## Pentitol

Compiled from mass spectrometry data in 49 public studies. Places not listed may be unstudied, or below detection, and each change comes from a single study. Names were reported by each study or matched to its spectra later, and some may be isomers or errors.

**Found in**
• blood plasma (Homo sapiens) [3 studies]
• skeletal muscle (Mus musculus) [3 studies]
• larva (Danio rerio) [2 studies]
• blood serum (Mus musculus) [2 studies]
• whole animal (Aphaenogaster picea) [1 study]
• inflorescence (Arabidopsis thaliana) [1 study]
• leaf (Arabidopsis thaliana) [1 study]
• root (Arabidopsis thaliana) [1 study]
• cultured cells (Auxenochlorella protothecoides) [1 study]
• skeletal muscle (Bos taurus) [1 study]
• blood plasma (Bos taurus) [1 study]
• uterine fluid (Bos taurus) [1 study]
• protonema (Ceratodon purpureus) [1 study]
• root (Cynodon transvaalensis with Belonolaimus longicaudatus) [1 study]
• feces (Felis catus) [1 study]
• fruit (Fragaria x ananassa) [1 study]
• pancreas (Homo sapiens) [1 study]
• blood serum (Homo sapiens) [1 study]
• HT-29 cells (Homo sapiens) [1 study]
• fibroblasts (Homo sapiens) [1 study]
• multiple myeloma cells (Homo sapiens) [1 study]
• glioblastoma cells (Homo sapiens) [1 study]
• iPSC-derived cardiomyocytes (Homo sapiens) [1 study]
• clear cell renal cell carcinoma (Homo sapiens) [1 study]
• kidney (Homo sapiens) [1 study]
• leaf (Lactuca sativa) [1 study]
• seed (Lens culinaris) [1 study]
• fruit (Malus domestica) [1 study]
• blood plasma (Mus musculus) [1 study]
• gastrocnemius muscle (Mus musculus) [1 study]
• heart (Mus musculus) [1 study]
• heart left ventricle (Mus musculus) [1 study]
• liver (Mus musculus) [1 study]
• CD8+ T cells (Mus musculus) [1 study]
• cecal contents (Mus musculus with Clostridium sporogenes) [1 study]
• feces (Mus musculus with Clostridium sporogenes) [1 study]
• urine (Mus musculus) [1 study]
• soft tissue sarcoma (Mus musculus) [1 study]
• cecal contents (Mus musculus with Bacteroides thetaiotaomicron with Clostridium sporogenes with Escherichia coli) [1 study]
• cecal contents (Mus musculus with Bacteroides thetaiotaomicron with Clostridium sporogenes with Escherichia coli with Clostridioides difficile) [1 study]
• intestinal epithelial cells (Mus musculus) [1 study]
• Fh1fl/fl cells (Mus musculus) [1 study]
• Fh1-/- cells (Mus musculus) [1 study]
• mesenchymal stem cells (Mus musculus) [1 study]
• eye organoids (Mus musculus) [1 study]
• microglia (Mus musculus) [1 study]
• bone marrow-derived macrophages (Mus musculus) [1 study]
• small cell lung cancer cells (Mus musculus) [1 study]
• T cells (Mus musculus) [1 study]
• leaf (Ocimum basilicum) [1 study]
• heart (Rattus norvegicus) [1 study]
• brain (Rattus norvegicus) [1 study]
• liver (Rattus norvegicus) [1 study]
• blood plasma (Rattus norvegicus) [1 study]
• fruit (Solanum lycopersicum) [1 study]
• flag leaf (Triticum aestivum) [1 study]
• kernel (Zea mays) [1 study]
• dental plaque (microbial community with Homo sapiens) [1 study]
• feces (microbial community with Canis lupus familiaris) [1 study]

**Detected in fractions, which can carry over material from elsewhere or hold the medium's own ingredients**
• HL-1 cells, culture medium (Mus musculus) [2 studies]
• cultured cells, ethyl acetate extract of culture broth (Escherichia coli) [1 study]
• C2C12 myotubes, culture medium (Mus musculus) [1 study]
• mesenchymal stem cells, cytosol (Mus musculus) [1 study]
• mesenchymal stem cells, mitochondria (Mus musculus) [1 study]

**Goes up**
• brain of 1-year-old rats; HIP human amylin transgenic vs wild type: 1.5-fold (n=10)
• feces of healthy adult domestic shorthair cats; clindamycin with placebo (days 26-28) vs baseline: 2.4-fold (n=8)
• feces of healthy adult domestic shorthair research cats; clindamycin with synbiotic (end of 21-day treatment) vs baseline: 5.4-fold (n=7)
• whole 5 dpf zebrafish larvae (pools of 10); CID661578 (10 µM, 24 h) vs DMSO: 1.9-fold (n=6)

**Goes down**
• cecal contents of gnotobiotic Swiss Webster mice colonized with B. thetaiotaomicron, C. sporogenes and E. coli; wild-type C. difficile R20291 infection vs uninfected: 11-fold (n=4)
• cecal contents of gnotobiotic Swiss Webster mice colonized with B. thetaiotaomicron, C. sporogenes and E. coli; toxin-deficient C. difficile R20291 infection vs uninfected: 6.8-fold (n=4)
• human MDA-MB-231 breast cancer cells; p38 gamma knockdown vs scrambled control: 1.5-fold (n=10)
• bone marrow mesenchymal stem cells from mouse, commercially obtained, cultured; hypoxia vs normoxia: 1.5-fold (n=4)
• uterine fluid of Holstein dairy cows; cows with metritis vs matched cows without metritis, on the day of metritis diagnosis: 1.8-fold (n=52)